Robo2 Roundabout homolog 2 in Mus musculus

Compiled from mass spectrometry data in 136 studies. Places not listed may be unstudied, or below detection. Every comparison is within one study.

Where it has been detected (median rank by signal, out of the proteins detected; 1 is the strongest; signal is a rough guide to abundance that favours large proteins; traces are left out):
- posterior presomitic mesoderm; rank 490 of 7400 (1 study)
- glomeruli; rank 620 of 9700 (1 study)
- nucleus accumbens; rank 780 of 5400 (1 study)
- anterior presomitic mesoderm; rank 970 of 7500 (1 study)
- primary neurons; rank 1100 of 9200 (1 study)
- blood myeloid cells; rank 1200 of 6000 (1 study)
- cultured hippocampal neurons; rank 1200 of 4400 (1 study)
- MIN6 cells; rank 1700 of 8300 (1 study)
- somites; rank 1900 of 7500 (1 study)
- kidney glomerulus; rank 2200 of 8800 (1 study)
- mixed forebrain culture; rank 1400 of 3300 (1 study)
- glomerulus; rank 1900 of 6200 (4 studies, 22 to 3100)
- embryonic cerebral cortex; rank 1900 of 6200 (2 studies, 1300 to 2600)
- cerebrospinal fluid; rank 1100 of 1900 (1 study)
- cerebral cortex; rank 1900 of 5600 (12 studies, middle half 1800 to 3100)
- prefrontal cortex; rank 2200 of 6200 (3 studies, 1800 to 3000)
- olfactory bulb; rank 1900 of 4800 (2 studies, 1700 to 2200)
- thalamus; rank 2800 of 8800 (1 study)
- fetal liver HSPCs; rank 1800 of 3800 (1 study)
- cortical neurons; rank 2300 of 6000 (5 studies, 410 to 3800)
- dentate gyrus; rank 1800 of 3800 (2 studies, 1500 to 2200)
- brainstem; rank 1700 of 3300 (1 study)
- brain; rank 2400 of 5900 (29 studies, middle half 1700 to 3000)
- striatum; rank 2500 of 6100 (6 studies, 1100 to 3400)
- cortical cultures; rank 2200 of 4200 (1 study)
- embryo head; rank 2900 of 7400 (1 study)
- cortical cultures (Mus musculus with Human alphaherpesvirus 1); rank 2200 of 4100 (1 study)
- hippocampus; rank 2400 of 4900 (29 studies, middle half 1700 to 3000)
- frontal cortex; rank 2700 of 5400 (2 studies, 2600 to 2700)
- skeletal muscle; rank 2500 of 4600 (1 study)
- pancreatic islets; rank 3500 of 8500 (2 studies, 3100 to 3900)
- cortical neurons (Mus musculus with West Nile virus); rank 2700 of 4800 (1 study)
- spinal cord; rank 3300 of 6900 (1 study)
- retina; rank 3600 of 7500 (2 studies, 3400 to 3700)
- inhibitory forebrain neurons; rank 2600 of 3800 (1 study)
- cortex; rank 3200 of 5400 (2 studies, 2800 to 3500)
- lung; rank 3900 of 8400 (5 studies, 1900 to 5800)
- kidney; rank 3800 of 7900 (5 studies, 3100 to 4900)
- hippocampal neurons; rank 3800 of 7300 (2 studies, 3200 to 4400)
- skin fibroblasts; rank 3400 of 5400 (1 study)
- spinal cord stem cell cultures; rank 4900 of 7700 (1 study)
- spleen; rank 5700 of 8300 (3 studies, 3500 to 5800)

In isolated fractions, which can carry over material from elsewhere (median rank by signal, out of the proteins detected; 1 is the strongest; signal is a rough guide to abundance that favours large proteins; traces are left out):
- cerebral cortex, synaptoneurosomes; rank 450 of 8600 (1 study)
- cortical neurons, membranes; rank 320 of 1900 (1 study)
- brain, extracellular vesicles; rank 470 of 3700 (1 study)
- brain, membranes; rank 640 of 4300 (2 studies, 620 to 660)
- forebrain, integral membranes; rank 450 of 1900 (1 study)
- cortical cultures, culture medium (Mus musculus with Human alphaherpesvirus 1); rank 620 of 2600 (1 study)
- cortical cultures, culture medium; rank 690 of 2500 (1 study)

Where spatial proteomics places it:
- plasma membrane; cortical neurons

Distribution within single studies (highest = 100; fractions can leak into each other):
- brain 100, kidney 33, liver 29
- brain 100, spleen 66, small intestine 31, stomach 29, down to large intestine 23
- posterior presomitic mesoderm 100, anterior presomitic mesoderm 21, somites 14
- olfactory bulb 100, frontal cortex 78, hippocampus 73, striatum 46, down to cerebellum 13

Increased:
- trametinib plus nintedanib (3 days) vs untreated, in secreted proteins in concentrated culture supernatant of mouse 9091 pancreatic cancer cells: 18x (n=3)
- trametinib plus nintedanib (7 days) vs untreated, in secreted proteins in concentrated culture supernatant of mouse 9091 pancreatic cancer cells: 13x (n=3)
- Zbed6 knockout vs wild type, in C2C12 mouse myoblast cells: 13x
- pexidartinib (PLX3397) microglia depletion vs untreated control, in cerebrospinal fluid of 3-month-old C57BL/6J mice: 1.6x (n=9)
- CDAHFD vs regular chow, in liver of mice: 1.5x (n=6)
- CCl4 vs olive oil control, in liver of male C57BL/6 mice: 1.4x (n=3)
- high-fat diet vs normal chow diet, in liver of mice: 1.9x (n=8)
- E15.5 vs E14, in neocortex lysate of CD-1 mice: 2.4x (n=3)

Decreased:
- 4 weeks vs 1 week of age, in brain of C57BL/6J mice: 1.9x (n=9)
- oxaliplatin (50 uM, 48 h) vs vehicle, in cultured dorsal root ganglion explants of adult wild-type mice: 1.6x (n=4)
- 4 weeks vs 1 week of age, in kidney of C57BL/6J mice: 1.9x (n=10)
- anti-THSD7A IgG vs control IgG, in wild-type mice, in isolated glomeruli of mice: 1.5x (n=7)
- HCC recurrence vs no recurrence, in distant normal liver tissue of mice with hepatocellular carcinoma: quantified only in Non-recurrent (n=7)

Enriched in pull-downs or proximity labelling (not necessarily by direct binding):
- Nex-TurboID vs wild type without TurboID, in streptavidin pull-downs of biotinylated proteins from brain of adult mice: 2.4x (n=3)
- anti-Menin pull-down vs control IgG pull-down, in cerebral cortex of E18.5 mouse embryos: quantified only in Menin IP (n=2)
- anti-IgLON5 antibody-induced IgLON5 cluster proximity labeling vs control IgG labeling, in primary hippocampal neurons from wild-type neonatal mice cultured to DIV12, biotinylated by antibody-guided proximity labeling: 3.8x (n=4)
- PSD-targeted TurboID vs no TurboID, in streptavidin pull-downs from somatosensory cortex of Tlx3-Cre mice (layer 5 IT neurons): 2.6x (n=2)
- APEX2 labeling vs APEX2-negative control, in streptavidin pull-downs from striatum of adult mice with APEX2 expressed in dopaminergic neurons: quantified only in Str APEX2 (n=4)
- Anxa1-Cre APEX2 pull-down vs Cre-negative control, Lrrk2 G2019S vehicle, in streptavidin pull-downs of APEX2-biotinylated proteins from the striatum of adult mice with Anxa1-Cre-targeted dopamine axons: 14x (n=3)

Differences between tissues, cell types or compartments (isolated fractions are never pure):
- cerebellum vs frontal cortex, in Mus musculus: 5.8x lower (n=8)
- kidney vs brain, in Mus musculus: 3.1x lower (n=2)
- liver vs brain, in Mus musculus: 3.5x lower (n=2)
- nucleus vs whole cell input, in mouse neural stem cells: 1.6x higher (n=4)
- posterior PSM vs anterior PSM, in Mus musculus: 4.7x higher (n=3)

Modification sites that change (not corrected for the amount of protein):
- T1243 phosphorylation (Q7TPD3): high KCl (56 mM, 5 min) vs low KCl (5.6 mM, 5 min), in cultured hippocampal neurons from mouse embryos (DIV21): 1.6x lower (n=4)
- T1243+S1246 phosphorylation (Q7TPD3): TrkC D240A;D242A knock-in vs wild type, in hippocampus of 4-week-old mice: 1.3x higher (n=4)